Alpha-2-HS-glycoprotein 2 (ahsg2), Danio rerio

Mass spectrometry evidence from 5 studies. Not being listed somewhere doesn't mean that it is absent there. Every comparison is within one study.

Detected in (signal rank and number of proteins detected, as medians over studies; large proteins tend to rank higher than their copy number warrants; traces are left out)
* atrium [#590 of 5300 (1 study)]
* heart [#300 of 1200 (1 study)]
* ventricle [#780 of 5000 (1 study)]
* sperm [#1300 of 4700 (1 study)]
* liver [#1500 of 5200 (1 study)]
* eye [#1100 of 2700 (1 study)]